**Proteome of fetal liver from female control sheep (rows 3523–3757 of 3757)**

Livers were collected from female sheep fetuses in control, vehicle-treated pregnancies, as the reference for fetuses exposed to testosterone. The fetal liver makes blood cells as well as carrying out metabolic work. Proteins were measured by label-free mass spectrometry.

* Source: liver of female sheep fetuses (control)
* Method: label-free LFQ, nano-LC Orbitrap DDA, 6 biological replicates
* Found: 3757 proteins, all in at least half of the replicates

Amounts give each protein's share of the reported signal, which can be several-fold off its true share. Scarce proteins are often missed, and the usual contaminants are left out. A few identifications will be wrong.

| Rank | Symbol | Protein name | Organism | Share (ppm) | Found in |
| --- | --- | --- | --- | --- | --- |
| 3523 | ABCC6 | ATP binding cassette subfamily C member 6 | Ovis aries | 2.2 | 5/6 |
| 3524 | NLRX1 | NLR family member X1 | Ovis aries | 2.2 | 6/6 |
| 3525 | VPS36 | Vacuolar protein sorting 36 homolog | Ovis aries | 2.2 | 6/6 |
| 3526 | POLD1 | DNA polymerase delta catalytic subunit | Bos taurus | 2.2 | 5/6 |
| 3527 | EPB42 | Erythrocyte membrane protein band 4.2 | Ovis aries | 2.2 | 5/6 |
| 3528 | VRK3 | Vaccinia related kinase 3 | Sus scrofa | 2.2 | 5/6 |
| 3529 | SMOC1 | SPARC related modular calcium binding 1 | Bos taurus | 2.2 | 4/6 |
| 3530 | BRI3BP | BRI3 binding protein | Bos taurus | 2.1 | 3/6 |
| 3531 | TAPBPL | TAP binding protein like | Bos taurus | 2.1 | 3/6 |
| 3532 | HMGN1 | Non-histone chromosomal protein HMG-14 | Bos taurus | 2.1 | 4/6 |
| 3533 | CYP7B1 | Cytochrome P450 family 7 subfamily B member 1 | Ovis aries | 2.1 | 6/6 |
| 3534 | MIEN1 | Migration and invasion enhancer 1 | Ovis aries | 2.1 | 4/6 |
| 3535 | LOC101102297 | Uncharacterized protein | Ovis aries | 2.1 | 3/6 |
| 3536 | LOC100523167 | Olfactory receptor | Sus scrofa | 2.1 | 4/6 |
| 3537 | MUM1L1 | MUM1 like 1 | Bos taurus | 2 | 4/6 |
| 3538 | CBE74_08535 | Bifunctional glutamine synthetase adenylyltransferase/adenylyl-removing enzyme | Corynebacterium ulcerans | 2 | 3/6 |
| 3539 | NELFA | Negative elongation factor complex member A | Ovis aries | 2 | 4/6 |
| 3540 | CHMP1A | Charged multivesicular body protein 1A | Bos taurus | 2 | 5/6 |
| 3541 | F6QJJ4 | Uncharacterized protein | Equus caballus | 2 | 4/6 |
| 3542 | MAP1B | Microtubule associated protein 1B | Ovis aries | 2 | 3/6 |
| 3543 | W5PSQ7 | Uncharacterized protein | Ovis aries | 2 | 4/6 |
| 3544 | MINPP1 | Multiple inositol-polyphosphate phosphatase 1 | Ovis aries | 2 | 3/6 |
| 3545 | GLTPD2 | Glycolipid transfer protein domain containing 2 | Ovis aries | 2 | 5/6 |
| 3546 | TOMM20 | Mitochondrial import receptor subunit TOM20 homolog | Bos taurus | 2 | 6/6 |
| 3547 | RAB8A | Ras-related protein Rab-8A | Bos taurus | 2 | 3/6 |
| 3548 | DYNC1LI2 | Uncharacterized protein | Sus scrofa | 1.9 | 6/6 |
| 3549 | IRF6 | Interferon regulatory factor 6 | Bos taurus | 1.9 | 5/6 |
| 3550 | LIN7A | Protein lin-7 homolog A | Bos taurus | 1.9 | 5/6 |
| 3551 | EPN1 | Epsin 1 | Sus scrofa | 1.9 | 3/6 |
| 3552 | DMAC2 | Distal membrane-arm assembly complex protein 2 | Bos taurus | 1.9 | 4/6 |
| 3553 | APOO | MICOS complex subunit | Ovis aries | 1.9 | 4/6 |
| 3554 | PXMP4 | Peroxisomal membrane protein 4 | Bos taurus | 1.9 | 6/6 |
| 3555 | A0A0F6PAT5 | RNA-dependent RNA polymerase | Porcine reproductive and respiratory syndrome virus | 1.9 | 3/6 |
| 3556 | S100A8 | S100 calcium binding protein A8 | Ovis aries | 1.9 | 6/6 |
| 3557 | WIPF1 | WAS/WASL interacting protein family member 1 | Ovis aries | 1.9 | 5/6 |
| 3558 | HGD | Homogentisate 1,2-dioxygenase | Sus scrofa | 1.9 | 5/6 |
| 3559 | OGFOD3 | 2-oxoglutarate and iron dependent oxygenase domain containing 3 | Equus caballus | 1.9 | 3/6 |
| 3560 | CHMP3 | Uncharacterized protein | Equus caballus | 1.9 | 4/6 |
| 3561 | TMCO1 | Calcium load-activated calcium channel | Bos taurus | 1.9 | 3/6 |
| 3562 | RNPEP | Arginyl aminopeptidase | Ovis aries | 1.9 | 3/6 |
| 3563 | CBE74_04695 | PadR family transcriptional regulator | Corynebacterium ulcerans | 1.9 | 3/6 |
| 3564 | WIPF1 | WAS/WASL interacting protein family member 1 | Sus scrofa | 1.9 | 6/6 |
| 3565 | TBCD | Tubulin folding cofactor D | Ovis aries | 1.9 | 4/6 |
| 3566 | GGH | Gamma-glutamyl hydrolase | Bos taurus | 1.8 | 4/6 |
| 3567 | LOC782430 | Olfactory receptor | Bos taurus | 1.8 | 3/6 |
| 3568 | LOC540615 | UDP-glucuronosyltransferase | Bos taurus | 1.8 | 3/6 |
| 3569 | K9K3N0 | Farnesyl pyrophosphate synthase-like protein | Equus caballus | 1.8 | 4/6 |
| 3570 | UBLCP1 | Ubiquitin-like domain-containing CTD phosphatase 1 | Bos taurus | 1.8 | 5/6 |
| 3571 | DPF2 | Double PHD fingers 2 | Bos taurus | 1.8 | 4/6 |
| 3572 | COL18A1 | Collagen type XVIII alpha 1 chain | Ovis aries | 1.8 | 6/6 |
| 3573 | PRXL2B | Prostamide/prostaglandin F synthase | Bos taurus | 1.8 | 3/6 |
| 3574 | CLEC4G | C-type lectin domain family 4 member G | Ovis aries | 1.8 | 3/6 |
| 3575 | STAG2 | Stromal antigen 2 | Sus scrofa | 1.8 | 4/6 |
| 3576 | FBXO7 | F-box only protein 7 | Bos taurus | 1.8 | 3/6 |
| 3577 | OSMR | Uncharacterized protein | Bos taurus | 1.8 | 4/6 |
| 3578 | SHC1 | SHC adaptor protein 1 | Equus caballus | 1.8 | 5/6 |
| 3579 | GOLM1 | Golgi membrane protein 1 | Ovis aries | 1.7 | 3/6 |
| 3580 | NFIB | Nuclear factor 1 B-type | Bos taurus | 1.7 | 4/6 |
| 3581 | PPIL4 | Peptidylprolyl isomerase like 4 | Bos taurus | 1.7 | 3/6 |
| 3582 | SPAG7 | Sperm-associated antigen 7 | Bos taurus | 1.7 | 3/6 |
| 3583 | PXN | Paxillin | Sus scrofa | 1.7 | 3/6 |
| 3584 | MT-ATP6 | ATP synthase F(0) complex subunit a | Ovis aries | 1.7 | 6/6 |
| 3585 | COL14A1 | Collagen type XIV alpha 1 chain | Bos taurus | 1.7 | 4/6 |
| 3586 | HSD17B7 | Hydroxysteroid 17-beta dehydrogenase 7 | Bos taurus | 1.7 | 4/6 |
| 3587 | MRPL28 | Large ribosomal subunit protein bL28m | Bos taurus | 1.7 | 4/6 |
| 3588 | SF3B5 | Splicing factor 3B subunit 5 | Bos taurus | 1.6 | 3/6 |
| 3589 | PIP5K1C | Phosphatidylinositol-4-phosphate 5-kinase type 1 gamma | Sus scrofa | 1.6 | 3/6 |
| 3590 | ZC3HC1 | Zinc finger C3HC-type containing 1 | Ovis aries | 1.6 | 6/6 |
| 3591 | NDUFA7 | NADH dehydrogenase [ubiquinone] 1 alpha subcomplex subunit 7 | Bos taurus | 1.6 | 4/6 |
| 3592 | STAB1 | Stabilin 1 | Bos taurus | 1.6 | 4/6 |
| 3593 | MYO1F | Myosin IF | Ovis aries | 1.6 | 3/6 |
| 3594 | ATXN10 | Ataxin-10 | Bos taurus | 1.6 | 3/6 |
| 3595 | MRPL10 | Large ribosomal subunit protein uL10m | Bos taurus | 1.6 | 5/6 |
| 3596 | ELMSAN1 | ELM2 and Myb/SANT domain containing 1 | Ovis aries | 1.6 | 5/6 |
| 3597 | PDPR | Pyruvate dehydrogenase phosphatase regulatory subunit | Sus scrofa | 1.6 | 5/6 |
| 3598 | ENTPD4 | Ectonucleoside triphosphate diphosphohydrolase 4 | Bos taurus | 1.6 | 5/6 |
| 3599 | MAIP1 | m-AAA protease-interacting protein 1, mitochondrial | Bos taurus | 1.6 | 4/6 |
| 3600 | RFC2 | Replication factor C subunit 2 | Bos taurus | 1.5 | 6/6 |
| 3601 | IFNAR2 | Interferon alpha/beta receptor 2 | Ovis aries | 1.5 | 3/6 |
| 3602 | DCTN3 | Dynactin subunit 3 | Bos taurus | 1.5 | 4/6 |
| 3603 | BMF | Bcl2 modifying factor | Bos taurus | 1.5 | 3/6 |
| 3604 | KIF1BP | KIF1 binding protein | Equus caballus | 1.5 | 6/6 |
| 3605 | POLE3 | DNA polymerase epsilon subunit 3 | Bos taurus | 1.5 | 5/6 |
| 3606 | LTBP4 | Latent transforming growth factor beta binding protein 4 | Ovis aries | 1.5 | 3/6 |
| 3607 | ESAM | Endothelial cell adhesion molecule | Ovis aries | 1.5 | 4/6 |
| 3608 | SPTLC1 | Serine palmitoyltransferase long chain base subunit 1 | Sus scrofa | 1.5 | 3/6 |
| 3609 | VWA5A | von Willebrand factor A domain containing 5A | Ovis aries | 1.5 | 3/6 |
| 3610 | NT5C | 5, 3-nucleotidase, cytosolic | Sus scrofa | 1.5 | 6/6 |
| 3611 | TAF1A | TATA box binding protein (TBP)-associated factor, RNA polymerase I, A, 48kDa | Bos taurus | 1.5 | 3/6 |
| 3612 | TNS1 | Tensin-1 | Bos taurus | 1.5 | 6/6 |
| 3613 | KLHL14 | Kelch like family member 14 | Bos taurus | 1.5 | 5/6 |
| 3614 | TBC1D10B | TBC1 domain family member 10B | Ovis aries | 1.5 | 6/6 |
| 3615 | A0A287ARR8 | Uncharacterized protein | Sus scrofa | 1.5 | 5/6 |
| 3616 | LOC101119566 | Olfactory receptor | Bos taurus | 1.4 | 3/6 |
| 3617 | W5P5R4 | Uncharacterized protein | Ovis aries | 1.4 | 3/6 |
| 3618 | RNASEH2B | Ribonuclease H2 subunit B | Bos taurus | 1.4 | 4/6 |
| 3619 | ATP6AP2 | Renin receptor | Bos taurus | 1.4 | 3/6 |
| 3620 | HCCS | Holocytochrome c-type synthase | Bos taurus | 1.4 | 3/6 |
| 3621 | PLK1 | Serine/threonine-protein kinase PLK | Ovis aries | 1.4 | 6/6 |
| 3622 | G6PD | Glucose-6-phosphate 1-dehydrogenase | Bos taurus | 1.4 | 3/6 |
| 3623 | NFIC | Nuclear factor 1 | Equus caballus | 1.4 | 3/6 |
| 3624 | SAPS3 | Sporulation-induced transcript 4-associated protein SAPLa | Equus caballus | 1.4 | 3/6 |
| 3625 | DCAKD | Dephospho-CoA kinase domain containing | Equus caballus | 1.3 | 6/6 |
| 3626 | W5PKM2 | Uncharacterized protein | Ovis aries | 1.3 | 4/6 |
| 3627 | LOC101116729 | UDP-glucuronosyltransferase | Ovis aries | 1.3 | 3/6 |
| 3628 | RECQL | ATP-dependent DNA helicase | Bos taurus | 1.3 | 3/6 |
| 3629 | DNAJC1 | DnaJ heat shock protein family (Hsp40) member C1 | Bos taurus | 1.3 | 3/6 |
| 3630 | ZNRF2 | ZNRF2 protein | Bos taurus | 1.3 | 4/6 |
| 3631 | RXRA | Retinoid X receptor alpha | Ovis aries | 1.3 | 4/6 |
| 3632 | SH3BP1 | SH3 domain binding protein 1 | Bos taurus | 1.3 | 3/6 |
| 3633 | NGEF | Uncharacterized protein | Bos taurus | 1.3 | 4/6 |
| 3634 | CCDC124 | Coiled-coil domain containing 124 | Sus scrofa | 1.3 | 3/6 |
| 3635 | MVP | Major vault protein | Bos taurus | 1.3 | 3/6 |
| 3636 | NGLY1 | N-glycanase 1 | Sus scrofa | 1.3 | 3/6 |
| 3637 | ABCB11 | ATP binding cassette subfamily B member 11 | Ovis aries | 1.3 | 5/6 |
| 3638 | W5QGL0 | Uncharacterized protein | Ovis aries | 1.3 | 3/6 |
| 3639 | CYP2C18 | Cytochrome P450 2C18 | Ovis aries | 1.3 | 3/6 |
| 3640 | NECTIN3 | Nectin cell adhesion molecule 3 | Bos taurus | 1.3 | 6/6 |
| 3641 | C9orf64 | Chromosome 9 open reading frame 64 | Sus scrofa | 1.2 | 3/6 |
| 3642 | UBE2G1 | Ubiquitin conjugating enzyme E2 G1 | Equus caballus | 1.2 | 3/6 |
| 3643 | RAB3IL1 | RAB3A interacting protein like 1 | Ovis aries | 1.2 | 3/6 |
| 3644 | TJP2 | Tight junction protein 2 | Ovis aries | 1.2 | 4/6 |
| 3645 | EXOSC1 | Exosome component 1 | Ovis aries | 1.2 | 3/6 |
| 3646 | TMEM184A | Transmembrane protein 184A | Ovis aries | 1.2 | 3/6 |
| 3647 | PCDHB5 | Protocadherin beta 5 | Sus scrofa | 1.2 | 5/6 |
| 3648 | MANBA | Mannosidase beta | Ovis aries | 1.2 | 4/6 |
| 3649 | DUS3L | tRNA-dihydrouridine(47) synthase | Ovis aries | 1.2 | 5/6 |
| 3650 | PTPRK | Protein tyrosine phosphatase, receptor type K | Equus caballus | 1.2 | 3/6 |
| 3651 | GLB1L3 | Beta-galactosidase | Bos taurus | 1.2 | 3/6 |
| 3652 | EXOC3 | Exocyst complex component 3 | Ovis aries | 1.2 | 4/6 |
| 3653 | FAHD1 | Oxaloacetate tautomerase FAHD1, mitochondrial | Bos taurus | 1.2 | 3/6 |
| 3654 | PAICS | Phosphoribosylaminoimidazole carboxylase | Bos taurus | 1.2 | 3/6 |
| 3655 | FGGY | FGGY carbohydrate kinase domain containing | Sus scrofa | 1.2 | 4/6 |
| 3656 | GRIA2 | Glutamate receptor, ionotropic, AMPA 2 | Bos taurus | 1.1 | 3/6 |
| 3657 | TUBA8 | Tubulin alpha-8 chain | Bos taurus | 1.1 | 3/6 |
| 3658 | EFEMP1 | EGF containing fibulin like extracellular matrix protein 1 | Ovis aries | 1.1 | 3/6 |
| 3659 | NME7 | NME/NM23 family member 7 | Sus scrofa | 1.1 | 4/6 |
| 3660 | HDAC10 | Histone deacetylase | Ovis aries | 1.1 | 6/6 |
| 3661 | PTPN12 | Tyrosine-protein phosphatase | Ovis aries | 1.1 | 3/6 |
| 3662 | COPS7B | COP9 signalosome complex subunit 7b | Bos taurus | 1.1 | 4/6 |
| 3663 | TOP2B | DNA topoisomerase 2 | Bos taurus | 1.1 | 3/6 |
| 3664 | LOC101119393 | UDP-glucuronosyltransferase | Ovis aries | 1.1 | 3/6 |
| 3665 | STXBP2 | Syntaxin-binding protein 2 | Sus scrofa | 1 | 3/6 |
| 3666 | TBL3 | Transducin beta like 3 | Ovis aries | 1 | 5/6 |
| 3667 | RENBP | N-acylglucosamine 2-epimerase | Bos taurus | 1 | 6/6 |
| 3668 | PRMT9 | Protein arginine methyltransferase 9 | Ovis aries | 1 | 3/6 |
| 3669 | DOLPP1 | Dolichyldiphosphatase 1 | Bos taurus | 1 | 5/6 |
| 3670 | ABLIM1 | Actin binding LIM protein 1 | Sus scrofa | 1 | 3/6 |
| 3671 | EPM2A | EPM2A, laforin glucan phosphatase | Bos taurus | 0.99 | 5/6 |
| 3672 | HSD17B6 | Hydroxysteroid 17-beta dehydrogenase 6 | Equus caballus | 0.99 | 4/6 |
| 3673 | SLC38A3 | Solute carrier family 38 member 3 | Ovis aries | 0.99 | 5/6 |
| 3674 | NUDT13 | Nudix (Nucleoside diphosphate linked moiety X)-type motif 13 | Bos taurus | 0.98 | 3/6 |
| 3675 | NELFCD | Negative elongation factor D | Sus scrofa | 0.98 | 3/6 |
| 3676 | VPS37C | VPS37C, ESCRT-I subunit | Ovis aries | 0.98 | 5/6 |
| 3677 | ASIP | Agouti-signaling protein | Bos taurus | 0.97 | 3/6 |
| 3678 | IGFALS | Insulin like growth factor binding protein acid labile subunit | Ovis aries | 0.97 | 3/6 |
| 3679 | ITIH4 | Inter-alpha-trypsin inhibitor heavy chain H4 | Bos taurus | 0.96 | 3/6 |
| 3680 | ANGPTL3 | Angiopoietin like 3 | Ovis aries | 0.95 | 4/6 |
| 3681 | MRPS28 | Mitoribosomal protein ms28, mrps28 | Sus scrofa | 0.95 | 3/6 |
| 3682 | SORBS3 | Sorbin and SH3 domain containing 3 | Ovis aries | 0.94 | 3/6 |
| 3683 | SMG9 | SMG9, nonsense mediated mRNA decay factor | Ovis aries | 0.92 | 3/6 |
| 3684 | WASF3 | WAS protein family member 3 | Sus scrofa | 0.92 | 3/6 |
| 3685 | ALDH1A1 | Aldehyde dehydrogenase 1 family member A1 | Sus scrofa | 0.91 | 3/6 |
| 3686 | CNBP | CCHC-type zinc finger nucleic acid binding protein | Bos taurus | 0.91 | 4/6 |
| 3687 | MARCKSL1 | MARCKS-related protein | Bos taurus | 0.91 | 3/6 |
| 3688 | D2HGDH | D-2-hydroxyglutarate dehydrogenase, mitochondrial | Bos taurus | 0.89 | 6/6 |
| 3689 | SMCR8 | Smith-Magenis syndrome chromosome region, candidate 8 | Ovis aries | 0.89 | 4/6 |
| 3690 | CNOT9 | CCR4-NOT transcription complex subunit 9 | Bos taurus | 0.87 | 3/6 |
| 3691 | NUBPL | Nucleotide binding protein like | Bos taurus | 0.87 | 5/6 |
| 3692 | W5PB22 | Uncharacterized protein | Ovis aries | 0.86 | 4/6 |
| 3693 | AASS | Uncharacterized protein | Sus scrofa | 0.84 | 3/6 |
| 3694 | LRG1 | Leucine rich alpha-2-glycoprotein 1 | Ovis aries | 0.84 | 3/6 |
| 3695 | DCTN5 | Dynactin subunit 5 | Sus scrofa | 0.81 | 3/6 |
| 3696 | HAO2 | Hydroxyacid oxidase 2 | Ovis aries | 0.8 | 3/6 |
| 3697 | TOR1A | Torsin | Bos taurus | 0.77 | 3/6 |
| 3698 | MOCS3 | Adenylyltransferase and sulfurtransferase MOCS3 | Bos taurus | 0.75 | 3/6 |
| 3699 | TMEM126A | Transmembrane protein 126A | Bos taurus | 0.75 | 4/6 |
| 3700 | CROT | Peroxisomal carnitine O-octanoyltransferase | Bos taurus | 0.74 | 3/6 |
| 3701 | COQ6 | Ubiquinone biosynthesis monooxygenase COQ6, mitochondrial | Ovis aries | 0.73 | 4/6 |
| 3702 | ITGB5 | Integrin beta | Ovis aries | 0.7 | 3/6 |
| 3703 | DHRS7B | Dehydrogenase/reductase SDR family member 7B | Bos taurus | 0.69 | 3/6 |
| 3704 | MALSU1 | Mitochondrial assembly of ribosomal large subunit 1 | Ovis aries | 0.67 | 6/6 |
| 3705 | ERI3 | ERI1 exoribonuclease 3 | Bos taurus | 0.65 | 4/6 |
| 3706 | MITF | Microphthalmia-associated transcription factor variant MITF-M(+) | Equus caballus | 0.65 | 5/6 |
| 3707 | PTMS | Parathymosin | Bos taurus | 0.63 | 6/6 |
| 3708 | PLPBP | Pyridoxal phosphate homeostasis protein | Ovis aries | 0.62 | 3/6 |
| 3709 | F6QZ61 | NADP-dependent oxidoreductase domain-containing protein | Equus caballus | 0.61 | 3/6 |
| 3710 | THUMPD3 | THUMP domain containing 3 | Ovis aries | 0.6 | 3/6 |
| 3711 | DCAF6 | DDB1 and CUL4 associated factor 6 | Ovis aries | 0.6 | 3/6 |
| 3712 | PPBP | C-X-C motif chemokine | Ovis aries | 0.59 | 5/6 |
| 3713 | MTR | Methionine synthase | Bos taurus | 0.58 | 4/6 |
| 3714 | HINT3 | Histidine triad nucleotide binding protein 3 | Ovis aries | 0.58 | 3/6 |
| 3715 | C8B | Complement C8 beta chain | Ovis aries | 0.57 | 5/6 |
| 3716 | GANAB | Neutral alpha-glucosidase AB | Sus scrofa | 0.57 | 3/6 |
| 3717 | SLC37A4 | Uncharacterized protein | Bos taurus | 0.56 | 5/6 |
| 3718 | PLCB3 | Phosphoinositide phospholipase C | Bos taurus | 0.56 | 3/6 |
| 3719 | LOC101106042 | Uncharacterized protein | Ovis aries | 0.55 | 4/6 |
| 3720 | BRAT1 | Uncharacterized protein | Bos taurus | 0.53 | 6/6 |
| 3721 | ORF1a | Non-structural protein | Porcine reproductive and respiratory syndrome virus | 0.52 | 3/6 |
| 3722 | MMAA | MMAA protein | Bos taurus | 0.51 | 3/6 |
| 3723 | PLTP | Phospholipid transfer protein | Equus caballus | 0.5 | 5/6 |
| 3724 | MAN2B1 | Lysosomal alpha-mannosidase | Bos taurus | 0.48 | 4/6 |
| 3725 | RRP9 | Ribosomal RNA processing 9, U3 small nucleolar RNA binding protein | Ovis aries | 0.47 | 6/6 |
| 3726 | TJAP1 | Tight junction associated protein 1 | Bos taurus | 0.47 | 4/6 |
| 3727 | IMPA2 | Inositol-1-monophosphatase | Bos taurus | 0.46 | 5/6 |
| 3728 | Q9TQV1 | Transferrin | Equus caballus | 0.44 | 3/6 |
| 3729 | FGD3 | FYVE, RhoGEF and PH domain containing 3 | Ovis aries | 0.43 | 3/6 |
| 3730 | W5NV16 | Uncharacterized protein | Ovis aries | 0.42 | 5/6 |
| 3731 | ERGIC2 | ERGIC and golgi 2 | Bos taurus | 0.41 | 3/6 |
| 3732 | TRIM24 | Tripartite motif containing 24 | Bos taurus | 0.37 | 3/6 |
| 3733 | CP | Ceruloplasmin | Ovis aries | 0.36 | 3/6 |
| 3734 | CCNT1 | Cyclin T1 | Ovis aries | 0.33 | 5/6 |
| 3735 | CDC123 | Cell division cycle protein 123 homolog | Equus caballus | 0.31 | 3/6 |
| 3736 | YIPF2 | Protein YIPF | Sus scrofa | 0.31 | 3/6 |
| 3737 | SMUG1 | Single-strand-selective monofunctional uracil-DNA glycosylase 1 | Equus caballus | 0.3 | 3/6 |
| 3738 | SLC50A1 | Sugar transporter SWEET | Capra hircus | 0.3 | 3/6 |
| 3739 | TRIR | Telomerase RNA component interacting RNase | Sus scrofa | 0.3 | 3/6 |
| 3740 | HAX1 | HCLS1-associated protein X-1 | Bos taurus | 0.29 | 5/6 |
| 3741 | NGEF | Neuronal guanine nucleotide exchange factor | Ovis aries | 0.29 | 3/6 |
| 3742 | A0A287A239 | Uncharacterized protein | Sus scrofa | 0.24 | 5/6 |
| 3743 | PADI2 | Peptidyl arginine deiminase 2 | Ovis aries | 0.24 | 3/6 |
| 3744 | CA3 | Carbonic anhydrase 3 | Equus caballus | 0.23 | 4/6 |
| 3745 | SDHAF2 | Succinate dehydrogenase assembly factor 2, mitochondrial | Bos taurus | 0.22 | 3/6 |
| 3746 | WBP2 | WW domain binding protein 2 | Bos taurus | 0.22 | 3/6 |
| 3747 | MTARC2 | Mitochondrial amidoxime reducing component 2 | Bos taurus | 0.21 | 5/6 |
| 3748 | RDH13 | Retinol dehydrogenase 13 | Bos taurus | 0.2 | 3/6 |
| 3749 | EFNB1 | Ephrin-B1 | Bos taurus | 0.19 | 4/6 |
| 3750 | FARSA | Phenylalanyl-tRNA synthetase alpha subunit | Sus scrofa | 0.16 | 3/6 |
| 3751 | W5PG55 | Uncharacterized protein | Ovis aries | 0.14 | 3/6 |
| 3752 | XPC | XPC complex subunit, DNA damage recognition and repair factor | Ovis aries | 0.14 | 3/6 |
| 3753 | ABHD17B | Abhydrolase domain containing 17B | Ovis aries | 0.13 | 3/6 |
| 3754 | LGALS8 | Galectin | Ovis aries | 0.12 | 6/6 |
| 3755 | PPP1R21 | Protein phosphatase 1 regulatory subunit 21 | Ovis aries | 0.1 | 4/6 |
| 3756 | SDHD | Succinate dehydrogenase [ubiquinone] cytochrome b small subunit, mitochondrial | Ovis aries | 0.099 | 4/6 |
| 3757 | W5Q8A9 | Uncharacterized protein | Ovis aries | 0.019 | 3/6 |